# Rattus norvegicus Tlr2 Toll-like receptor 2 [E9PTD9]

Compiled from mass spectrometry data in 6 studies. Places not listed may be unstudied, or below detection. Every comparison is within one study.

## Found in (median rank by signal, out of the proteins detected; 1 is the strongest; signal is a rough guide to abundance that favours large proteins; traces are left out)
spinal cord	#2100 of 7100 (1 study)
biotube graft	#1000 of 1600 (1 study)
NR8383 cells	#2500 of 6000 (1 study)

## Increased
angiotumoroid (tumor cells plus microvascular fragments) vs tumor cell spheroid — angiotumoroids of primary rat breast tumor cells co-cultured with adipose-derived microvascular fragments in low-attachment culture vs spheroids of primary rat breast tumor cells grown in low-attachment culture — quantified only in Angiotumoroid (n=4)
angiotumoroid (tumor cells plus microvascular fragments) vs microvascular fragment spheroid — angiotumoroids of primary rat breast tumor cells co-cultured with adipose-derived microvascular fragments in low-attachment culture vs spheroids of rat adipose-derived microvascular fragments grown in low-attachment culture — 1.7-fold (n=4)
NHE6 knockout vs wild type — hippocampus of 8.5-month-old male rats — 1.6-fold (n=7)
3 h after oleic acid vs before treatment — lung tissue of rats — 2.3-fold (n=3)
6 h after oleic acid vs before treatment — lung tissue of rats — 1.9-fold (n=3)
iE-DAP (24 h) vs untreated — rat alveolar macrophage NR8383 cells — 2.1-fold (n=4)